== Cadherin-3 (CDH3), Homo sapiens ==

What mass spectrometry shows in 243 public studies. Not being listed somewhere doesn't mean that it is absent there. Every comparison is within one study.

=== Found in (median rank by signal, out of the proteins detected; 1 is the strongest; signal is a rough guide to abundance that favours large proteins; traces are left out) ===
kidney organoids [rank 250 of 3500 (1 study)]
N/TERT-1 keratinocytes [rank 520 of 6900 (1 study)]
SCaBER cells [rank 550 of 5400 (1 study)]
jejunal enteroids [rank 800 of 6700 (1 study)]
small airway [rank 500 of 2600 (1 study)]
bronchial epithelial cells (Homo sapiens with Severe acute respiratory syndrome coronavirus 2) [rank 750 of 5400 (1 study)]
NCI-H1568 cells [rank 960 of 7200 (1 study)]
bronchial epithelial cells (Homo sapiens with Severe acute respiratory syndrome-related coronavirus) [rank 860 of 5400 (1 study)]
KYSE-270 cells [rank 1100 of 8300 (1 study)]
honeycomb cyst airway [rank 720 of 3500 (1 study)]
skin tumor [rank 1100 of 6500 (1 study)]
epithelium overlying fibroblastic foci [rank 680 of 2500 (1 study)]
urothelial cells [rank 1200 of 7500 (1 study)]
SCC-25 cells [rank 790 of 3300 (1 study)]
OECM-1 cells [rank 1200 of 6700 (1 study)]
limbal epithelial stem cells [rank 970 of 4100 (1 study)]
bronchial epithelial cells [rank 1100 of 4600 (2 studies, 760 to 1400)]
SQ20B cells [rank 920 of 3200 (1 study)]
VM-Cub-1 cells [rank 810 of 2400 (1 study)]
HBEC3-KT cells [rank 1200 of 4600 (1 study)]
H1975 cells [rank 930 of 3000 (1 study)]
urothelial cells (Homo sapiens with BK polyomavirus) [rank 1500 of 7500 (1 study)]
A431 cells [rank 1600 of 7900 (3 studies, 1500 to 3100)]
JSQ-3 cells [rank 1000 of 3300 (1 study)]
urine [rank 850 of 2200 (5 studies, 720 to 1500)]
MCF10A cells [rank 1500 of 6800 (6 studies, 1200 to 1900)]
amniotic fluid [rank 810 of 1700 (2 studies, 650 to 960)]
jejunal mucosa [rank 1600 of 6400 (1 study)]
EBC-1 cells [rank 1700 of 7100 (1 study)]
HSC-6 cells [rank 1200 of 3200 (1 study)]
Panc 10.05 cells [rank 1500 of 5500 (1 study)]
DU145 cells [rank 1700 of 6200 (2 studies, 1400 to 1900)]
NT2 cells [rank 1600 of 6100 (2 studies, 1500 to 1800)]
colon organoids [rank 1800 of 7500 (1 study)]
H441 cells [rank 1900 of 7600 (3 studies, 1400 to 3300)]
organotypic epidermis [rank 1700 of 6700 (1 study)]
HCT116 cells [rank 1600 of 5400 (29 studies, middle half 1100 to 2100)]
K029A cells [rank 1800 of 6600 (1 study)]
jejunal enterocytes [rank 1800 of 6200 (1 study)]
A431/CCKBR cells [rank 1400 of 3500 (1 study)]
HBLAK cells [rank 1100 of 2400 (1 study)]
NCI-H292 cells [rank 1800 of 6000 (1 study)]
skin organoid epidermis [rank 2000 of 7100 (1 study)]
COR-L24 cells [rank 2200 of 8500 (1 study)]
embryoid bodies [rank 2400 of 9500 (1 study)]
SCC61 cells [rank 1400 of 3300 (1 study)]
enteroids [rank 2000 of 6300 (1 study)]
OKF6/TERT1 cells [rank 1600 of 4100 (1 study)]
oral squamous cell carcinoma [rank 1700 of 4600 (1 study)]
iPS cells [rank 2200 of 7100 (2 studies, 1500 to 2800)]
HGEK-16 gingival keratinocytes [rank 1400 of 3100 (1 study)]
induced pluripotent stem cells [rank 2300 of 7700 (14 studies, middle half 1500 to 4100)]
OE33 cells [rank 1900 of 5500 (1 study)]
keratinocytes [rank 1700 of 4100 (6 studies, 1100 to 2500)]
embryonic stem cells [rank 2300 of 7100 (6 studies, 1400 to 6000)]
esophagus [rank 1100 of 1600 (1 study)]
BT-20 cells [rank 2100 of 6000 (2 studies, 1700 to 2600)]
HCC1937 cells [rank 1800 of 4100 (1 study)]
HCT-15 cells [rank 2100 of 5900 (2 studies, 800 to 3500)]
HPDE cells [rank 1400 of 2500 (1 study)]
HaCaT cells [rank 2200 of 5800 (5 studies, 840 to 2900)]
TT cells [rank 2600 of 8100 (1 study)]
HGEK-16 gingival keratinocytes (Homo sapiens with Aggregatibacter aphrophilus with Aggregatibacter actinomycetemcomitans) [rank 1700 of 3300 (1 study)]
epidermal keratinocytes [rank 1800 of 3400 (2 studies, 890 to 2600)]
BxPC-3 cells [rank 1600 of 2900 (2 studies, 1100 to 2200)]
intestinal epithelial cell monolayers [rank 2300 of 5500 (1 study)]
esophageal epithelium [rank 1600 of 2500 (1 study)]
iPSC-derived cardiomyocyte differentiation culture [rank 2100 of 4400 (1 study)]
NCI-H1975 cells [rank 2400 of 5500 (2 studies, 950 to 3900)]
epidermis [rank 1700 of 2600 (1 study)]
iPSC-derived cardiomyocytes [rank 3100 of 8600 (2 studies, 2500 to 3600)]
SU.86.86 cells [rank 2900 of 7900 (1 study)]
CuFi-5 cells [rank 2000 of 3700 (1 study)]
Calu-3 cells [rank 2900 of 7400 (1 study)]
nasal epithelium ALI culture (Homo sapiens with Severe acute respiratory syndrome coronavirus 2) [rank 2200 of 4300 (1 study)]
colon cancer cells [rank 2600 of 6100 (1 study)]
HT-29 cells [rank 3100 of 8600 (2 studies, 2300 to 4000)]
iPSC-derived retinal pigment epithelium [rank 3000 of 7600 (1 study)]
head and neck squamous cell carcinoma tumor [rank 3300 of 9200 (1 study)]
OVCAR-3 cells [rank 3200 of 8700 (2 studies, 2400 to 4100)]
nasal epithelium ALI culture [rank 2300 of 4300 (1 study)]
pancreatic tumor epithelium [rank 2000 of 3200 (1 study)]
cultured breast cell line [rank 3000 of 6900 (1 study)]
Caco-2 cells [rank 3100 of 7400 (1 study)]
HGEK-16 gingival keratinocytes (Homo sapiens with Aggregatibacter actinomycetemcomitans) [rank 2100 of 3300 (1 study)]
GP2d cells [rank 2800 of 6200 (1 study)]
HGEK-16 gingival keratinocytes (Homo sapiens with Aggregatibacter aphrophilus) [rank 2100 of 3300 (1 study)]
DLD-1 cells [rank 3500 of 8900 (3 studies, 3400 to 3900)]
skin [rank 2700 of 5200 (3 studies, 1600 to 3500)]
lung tumor [rank 2800 of 5800 (2 studies, 2600 to 3100)]
craniopharyngioma [rank 2200 of 3600 (1 study)]
stem cell-derived islets [rank 2600 of 4700 (1 study)]
2-cell embryo [rank 2900 of 6100 (1 study)]
SW1463 cells [rank 3500 of 8600 (1 study)]
Caco-2 cells (Homo sapiens with Severe acute respiratory syndrome coronavirus 2) [rank 3000 of 6100 (2 studies, 2900 to 3100)]
N/TERT keratinocytes [rank 2600 of 4700 (1 study)]
gastric cancer cell lines [rank 3300 of 7500 (1 study)]
SCC13 cells [rank 2500 of 4400 (1 study)]
MDA-MB-468 cells [rank 4000 of 11000 (1 study)]
breast tumor [rank 2500 of 4100 (1 study)]
ChiPS4 cells [rank 2400 of 3900 (1 study)]
HaCaT cells (Homo sapiens with Human alphaherpesvirus 1) [rank 3000 of 5800 (1 study)]
induced hepatocytes [rank 3000 of 5900 (1 study)]
Calu-3 cells (Homo sapiens with Severe acute respiratory syndrome coronavirus 2) [rank 3500 of 7400 (2 studies, 3400 to 3500)]
KM12 cells [rank 3300 of 6700 (1 study)]
MDA-MB-415 cells [rank 2600 of 4000 (1 study)]
exocrine pancreas parenchyma [rank 3200 of 5900 (1 study)]
mammary xenograft tumor (Homo sapiens with Mus musculus) [rank 3700 of 8100 (1 study)]
CaOV3 cells [rank 2900 of 5000 (1 study)]
trophectoderm-like cells [rank 3900 of 8600 (1 study)]
NT2-D1 cells [rank 2900 of 4800 (1 study)]
PEO1 cells [rank 3400 of 6300 (1 study)]
BT-549 cells [rank 3600 of 7200 (2 studies, 2800 to 4500)]
colorectal cancer organoids [rank 3500 of 6400 (1 study)]
PANC-1 cells [rank 3500 of 6200 (2 studies, 2400 to 4600)]
EGI-1 cells [rank 3400 of 5800 (1 study)]
SW480 cells [rank 3700 of 6800 (4 studies, 1700 to 5300)]
ovarian tumor [rank 4000 of 7700 (2 studies, 3500 to 4400)]
renal proximal tubular epithelial cells [rank 4000 of 7500 (1 study)]
bile duct [rank 3100 of 4600 (1 study)]
renal proximal tubular epithelial cells (Homo sapiens with BK polyomavirus) [rank 4000 of 7500 (1 study)]
patient-derived tumoroids [rank 3800 of 6600 (1 study)]
breast [rank 3800 of 6600 (2 studies, 2600 to 4900)]
pancreatic stroma [rank 3500 of 5300 (1 study)]
HEK293T cells [rank 4700 of 9100 (2 studies, 3400 to 6000)]
MCF7 cells [rank 4600 of 8300 (5 studies, 2900 to 5000)]
AsPC-1 cells [rank 4100 of 6700 (1 study)]
22Rv1 cells [rank 4300 of 7000 (2 studies, 4100 to 4600)]
MCF7 and T47D cells [rank 4600 of 7400 (1 study)]
transplanted colon organoids [rank 4400 of 6700 (1 study)]
hESC-derived organoids [rank 4500 of 7200 (1 study)]
SNU-C5 cells (Homo sapiens with Escherichia coli) [rank 5200 of 9100 (1 study)]
SNU-C5 cells [rank 4900 of 8000 (1 study)]
placenta barrier model [rank 4800 of 7200 (1 study)]
lung [rank 5300 of 8800 (3 studies, 2600 to 5600)]
Ishikawa cells [rank 4700 of 6800 (1 study)]
retinal pigment epithelium [rank 4900 of 7100 (1 study)]
foreskin fibroblasts [rank 5700 of 9000 (1 study)]
colorectal tumor [rank 6100 of 10000 (1 study)]
lentoid bodies [rank 6100 of 8700 (1 study)]
LS180 cells [rank 7000 of 11000 (1 study)]

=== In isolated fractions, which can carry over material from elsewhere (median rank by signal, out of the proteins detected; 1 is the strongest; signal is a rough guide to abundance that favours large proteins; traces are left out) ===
N/TERT keratinocytes, cell surface [rank 47 of 2800 (1 study)]
colorectal cancer organoids, culture medium [rank 96 of 3700 (1 study)]
HCT116 cells, membranes [rank 160 of 3800 (1 study)]
HaCaT cells, cell surface [rank 95 of 1100 (1 study)]
HaCaT cells, culture medium [rank 110 of 1100 (3 studies, 110 to 240)]
H1975 cells, culture medium [rank 89 of 640 (1 study)]
HBEC3-KT cells, culture medium [rank 84 of 460 (1 study)]
keratinocytes, culture medium [rank 150 of 1400 (2 studies, 110 to 200)]
Man-13 embryonic stem cells, culture medium [rank 210 of 2300 (1 study)]
retinal pigment epithelium, mitochondria-enriched fraction [rank 300 of 4100 (1 study)]
HBEC34-KT cells, culture medium [rank 180 of 1400 (1 study)]
A431 cells, culture medium [rank 170 of 1100 (1 study)]
BxPC-3 cells, culture medium [rank 320 of 2600 (1 study)]
HNSCC cell lines, culture medium [rank 360 of 3000 (1 study)]
induced pluripotent stem cells, culture medium [rank 270 of 1600 (1 study)]
PNT2 cells, membranes [rank 430 of 3000 (1 study)]
HCT116 cells, culture medium [rank 390 of 2400 (2 studies, 180 to 600)]
HCC4011 cells, culture medium [rank 250 of 850 (1 study)]
SK-OV-3 cells, extracellular vesicles [rank 300 of 1200 (1 study)]
SW480 cells, culture medium [rank 800 of 5100 (1 study)]
nasal epithelial cells, mucus [rank 740 of 4000 (1 study)]
HPDE cells, culture medium [rank 520 of 2000 (1 study)]
bronchial epithelial cells, mucus [rank 790 of 4000 (1 study)]
LS1034 cells, culture medium [rank 950 of 5700 (1 study)]
HCT116 cells, extracellular vesicles [rank 540 of 1800 (1 study)]
pancreatic cancer cell lines, culture medium [rank 1000 of 4100 (1 study)]
colorectal cancer cell lines, culture medium [rank 1200 of 4100 (1 study)]

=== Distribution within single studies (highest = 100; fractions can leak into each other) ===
upper aerodigestive tract cancer cell lines 100, esophagus cancer cell lines 76, urinary tract cancer cells 31, pancreas cancer cell lines 22, down to biliary tract cancer cell lines 6
HCC1954 cells 100, BT-549 cells 82, HCC1937 cells 76, HCC70 cells 73, down to SK-BR-3 cells 30
BT-20 cells 100, HCC38 cells 94, SUM149PT cells 83, HCC1143 cells 59, down to MDA-MB-157 cells 29
HCC1937 cells 100, HCC2157 cells 59, BT-549 cells 55, MDA-MB-468 cells 52, down to MDA-MB-231 cells 33
induced pluripotent stem cells 100, HT-29 cells 11, RKO cells 7
embryonic stem cells 100, embryoid bodies 55, foreskin fibroblasts 39
embryoid bodies 100, embryonic stem cells 52, foreskin fibroblasts 33
KYSE-270 cells 100, COR-L24 cells 36, TT cells 27, SU.86.86 cells 22
PNT2 cells membranes 100, Caco-2 cells membranes 17
induced pluripotent stem cells 100
CAL-33 cells 100, Jurkat cells 19, HEK293T cells 18, SK-N-AS cells 6
HCT116 cells 100, HEK293T cells 4, RPE1 cells 2, U2OS cells 2
A431 cells 100, NCI-H1975 cells 62, MCF7 cells 12
Panc 10.05 cells 100, PANC-1 cells 49, AsPC-1 cells 17, MIA PaCa-2 cells 12, down to HPAC cells 5
NCI-H1975 cells culture medium 100, NCI-H1437 cells culture medium 25, NCI-H23 cells culture medium 4

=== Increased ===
human Calu-3 lung adenocarcinoma cells | ancestral SARS-CoV-2 (7 days) vs not infected | 1.3x (n=3)
human Calu-3 lung adenocarcinoma cells | alpha variant SARS-CoV-2 (7 days) vs not infected | 1.3x (n=3)
newly synthesized secreted proteins in culture medium of patient-derived colon organoids | microsatellite stable colorectal cancer vs healthy colon | 8.8x (n=3)
embryoid bodies differentiated from human HS980 embryonic stem cells vs human HS980 embryonic stem cells | embryoid body differentiation vs undifferentiated stem cells | 1.9x (n=3)
normal human epidermal keratinocytes cultured from neonatal foreskin | Q-VD-OPh vs DMSO vehicle | 1.5x (n=3)
pan-cytokeratin-positive keratinocytes laser-microdissected from FFPE skin biopsies of people | DRESS vs healthy skin | 2.3x (n=5)
laser-microdissected epithelial cells from human fallopian tube lesions and high-grade serous carcinoma | invasive carcinoma vs FOXJ1-negative epithelium | 1.9x (n=6)
human HEK293 wild-type cells | hypoxia (1% O2, 1 week) vs normoxia (21% O2) | 1.6x (n=3)
human induced pluripotent stem cells 201B7 vs human dermal fibroblasts HDF1388 in culture | iPSC 201B7 vs parental dermal fibroblasts | quantified only in iPSC (n=3)
human induced pluripotent stem cells differentiated into keratinocytes in culture | passage 0 vs day 17 of differentiation | 1.7x (n=5)
lung tissue of non-small cell lung cancer patients | lung tumor vs normal tumor-adjacent tissue | 2.6x (n=25)
early-stage non-small cell lung cancer tumours | squamous cell carcinoma vs adenocarcinoma | 1.5x (n=32)
mitochondria isolated from human MCF-7 cells | hypoxia (1% O2) vs normoxia | 3.3x
mitochondria isolated from human MCF-7 cells | ruxolitinib vs untreated, both in hypoxia (1% O2) | 5.9x
human PANC-1 pancreatic cancer cells | RMC-7977 (168 h) vs DMSO | 3.3x (n=3)
human PaTu-8902 pancreatic cancer cells | 5 uM brequinar (24 h) vs DMSO | 1.3x (n=3)
human PaTu-8902 pancreatic cancer cells | 500 nM brequinar (7 days) vs DMSO | 1.8x (n=3)
human PaTu-8902 pancreatic cancer cells | 5 uM brequinar (7 days) vs DMSO | 1.5x (n=3)
urine of people in living kidney transplantation | recipients 4 weeks after transplantation vs donors before transplantation | 1.8x (n=23)
tissue-engineered human veins | reconditioning with whole blood vs decellularized | 2.4x (n=15)
human WaGa Merkel cell carcinoma cells | TA shRNA knockdown vs no knockdown, both with doxycycline for 9 days | 2.3x (n=3)

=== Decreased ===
human 22Rv1 prostate cancer cells vs human RWPE-1 benign prostate epithelial cells | 22Rv1 prostate cancer cells vs benign RWPE-1 cells, both in MEM | 3.3x (n=3)
surgically resected breast tissue from patients with triple-negative breast cancer | triple-negative breast tumor vs matched adjacent non-tumor tissue | 1.7x (n=9)
human Calu-3 cells | SARS-CoV-2 infection (24 h) vs mock | 1.4x (n=3)
differentiated epithelial cells of human colon organoids grown in vitro vs stem cells of human colon organoids grown in vitro | differentiated cells vs stem cells | 2x (n=3)
10-week cortical organoids differentiated from human induced pluripotent stem cells vs human induced pluripotent stem cells (UCLiOO017-A-1 line) | cortical organoids (IDMA medium) vs undifferentiated iPSCs | quantified only in iPSC (n=3)
embryoid bodies differentiated from human hi12 iPSCs vs human hi12 induced pluripotent stem cells | embryoid bodies vs iPSCs | 5.7x (n=3)
embryoid bodies differentiated from human H9 embryonic stem cells vs human H9 embryonic stem cells | embryoid body differentiation vs undifferentiated stem cells | 1.8x (n=3)
esophageal biopsies from humans | Barrett's esophagus vs normal esophagus | 1.6x (n=5)
culture medium of human HaCaT keratinocytes | V8 protease (24 h) vs vehicle control | 2.1x (n=5)
human HCT116 cells with dTAG-tagged Symplekin | dTAG ligand treatment vs untreated | 1.5x (n=4)
human HCT116 cells | indisulam (24 h) vs DMSO | 1.8x (n=6)
induced hepatocytes differentiated from human iPSCs in culture vs human induced pluripotent stem cells | induced hepatocytes vs iPSCs, both control | 3.9x (n=5)
human hiPSC-derived Ngn2-induced neurons vs human hiPSCs | Ngn2-induced neurons (18 days) vs hiPSCs | 57x (n=2)
H9 human embryonic stem cells differentiating into induced neurons by NGN2 induction | day 1 vs day 0 of neuronal differentiation | 2.7x (n=2)
H9 human embryonic stem cells differentiating into induced neurons by NGN2 induction | day 2 vs day 0 of neuronal differentiation | 8.1x (n=2)
H9 human embryonic stem cells differentiating into induced neurons by NGN2 induction | day 4 vs day 0 of neuronal differentiation | 36x (n=2)
H9 human embryonic stem cells differentiating into induced neurons by NGN2 induction | day 6 vs day 0 of neuronal differentiation | 82x (n=2); this study has 3 more such comparisons
human iPSC-derived cells carrying doxycycline-inducible NGN2, cultured feeder-free | day 7 of neuronal induction vs undifferentiated iPSCs | quantified only in iPSC (n=3)
human iPSC-derived cells carrying doxycycline-inducible NGN2, cultured feeder-free | day 14 of neuronal induction vs undifferentiated iPSCs | quantified only in iPSC (n=3)
human iPSC-derived endothelial cells vs human induced pluripotent stem cells | iPSC-derived endothelial cells (day 21) vs undifferentiated iPSCs | quantified only in iPSC (n=3)
human induced pluripotent stem cells differentiated into keratinocytes in culture | day 17 of differentiation vs day 0 | 2.2x (n=5)
human KOLF2.1J iPSCs differentiated into neurons in culture | day 3 of neuronal differentiation vs undifferentiated iPSCs | 3.3x (n=5)
human KOLF2.1J iPSCs differentiated into neurons in culture | day 7 of neuronal differentiation vs undifferentiated iPSCs | 2.5x (n=5)
human KOLF2.1J iPSCs differentiated into neurons in culture | day 10 of neuronal differentiation vs undifferentiated iPSCs | 6.6x (n=5)
human KOLF2.1J iPSCs differentiated into neurons in culture | day 14 of neuronal differentiation vs undifferentiated iPSCs | 8.7x (n=5); this study has 2 more such comparisons
human NGN3-inducible iPSC-derived neurons (NGN3m line) differentiated in culture | day 1 vs day 0 of doxycycline-induced NGN3 differentiation | quantified only in Day 0 (n=3)
human NGN3-inducible iPSC-derived neurons (NGN3m line) differentiated in culture | day 3 vs day 0 of doxycycline-induced NGN3 differentiation | quantified only in Day 0 (n=3)
human NGN3-inducible iPSC-derived neurons (NGN3m line) differentiated in culture | day 5 vs day 0 of doxycycline-induced NGN3 differentiation | quantified only in Day 0 (n=3)
human JMSU1 bladder cancer cells | erdafitinib-resistant vs parental | quantified only in parental (n=3)
human K029A melanoma cells | chronic BRAF-inhibitor resistant vs parental, both DMSO-treated | 9.1x (n=3)
human LNCaP prostate cancer cells vs human RWPE-1 benign prostate epithelial cells | LNCaP prostate cancer cells vs benign RWPE-1 cells, both in MEM | quantified only in RWPE-1 MEM (n=3)
human NCI-H1944 lung adenocarcinoma cells | IFN-γ (48 h) vs no IFN-γ, both with PTP4A1 siRNA | 1.6x (n=3)
human PC3 prostate cancer cells vs human RWPE-1 benign prostate epithelial cells | PC3 prostate cancer cells vs benign RWPE-1 cells, both in MEM | 4.3x (n=3)
human induced pluripotent stem cell-derived retinal pigment epithelium monolayers | 12 h after enzymatic dissociation vs undissociated monolayer | 2.2x (n=3)
human induced pluripotent stem cell-derived retinal pigment epithelium monolayers | 48 h after enzymatic dissociation vs undissociated monolayer | 2.1x (n=3)
human pluripotent stem cells differentiating into cerebral organoids | 1 day vs 0 min of differentiation | 1.5x (n=4)
human pluripotent stem cells differentiating into cerebral organoids | 4 days vs 0 min of differentiation | 1.6x (n=4)
human pluripotent stem cells differentiating into cerebral organoids | 8 days vs 0 min of differentiation | 1.5x (n=4)
human SW620 colorectal adenocarcinoma cells vs human SW480 colorectal adenocarcinoma cells | SW620 vs SW480 cells | 3.2x (n=3)
human naive pluripotent stem cells differentiated in 2D culture toward trophectoderm | 2% DMSO vs N2B27 medium without DMSO | 1.5x

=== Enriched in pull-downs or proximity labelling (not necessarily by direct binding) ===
human cerebrospinal fluid peptides in the flow-through of mixed-mode anion exchange glycopeptide enrichment | nanoparticle set B enrichment vs no nanoparticles | quantified only in Nanoparticle B (n=2)
avidin pull-downs from cultured human epithelial cells surface-labelled on ice | furan-biotin BF with NBS oxidation vs DMSO only | quantified only in BF + NBS (n=3)
anti-GFP pull-downs from human MCF-7 cells overexpressing GFP-tagged proteins vs anti-GFP pull-downs from human MCF-7 cells overexpressing GFP | GFP-TSPN6 pull-down vs GFP alone | quantified only in GFP-TSPN6 (n=4)
anti-MFN2 immunoprecipitations from human MShef11 embryonic stem cells vs anti-IgG control immunoprecipitations from human MShef11 embryonic stem cells | MFN2 pull-down vs IgG control pull-down, in wild-type cells | 3.6x (n=3)
streptavidin pull-downs of newly synthesized extracellular matrix proteins from human NCI-H358 lung carcinoma cells grown in decellularized rat lung scaffolds | Ac4GalNAz-labelled pull-down vs vehicle (DMSO) pull-down | quantified only in scaffold Ac4GalNAz (n=3)
immunoprecipitates from oocyte-like cells differentiated from human H9 embryonic stem cells with BMP4 and BOLL overexpression | anti-BOLL pull-down vs IgG control pull-down | quantified only in anti-BOLL (n=2)
NeutrAvidin pull-downs from polarized human T84 cell monolayers on transwell inserts | basolateral biotinylated pull-down vs non-biotinylated background | 31x (n=4)

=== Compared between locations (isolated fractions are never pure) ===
Homo sapiens | cultured fibroblasts vs cultured keratinocytes | quantified only in keratinocytes (n=5)
Homo sapiens | foreskin fibroblasts vs H9 embryonic stem cells | 2.6x lower (n=3)
Homo sapiens | foreskin fibroblasts vs HS980 embryonic stem cells | 1.5x lower (n=3)
Homo sapiens | HCT116 vs HCT15 cells, both with BSA vehicle | 3.3x higher (n=6)
Homo sapiens | HT-29 cells vs iPSCs | 8.5x lower (n=3)
Homo sapiens | HUVECs vs iPSCs | quantified only in iPSC (n=3)
Homo sapiens | KURAMOCHI vs CAOV3 cells | 4.8x lower (n=6)
Homo sapiens | RKO cells vs iPSCs | 14x lower (n=3)
Homo sapiens | SCC-25 cells vs HSC-6 cells | 1.8x higher (n=3)
human SW480 colorectal cancer cells | small extracellular vesicles vs cell lysate | quantified only in SW480 sEV (n=3)

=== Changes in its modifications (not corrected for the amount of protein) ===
S359 phosphorylation (P22223): human HaCaT cells | 10% serum (10 min) vs untreated | 4.6x higher (n=4)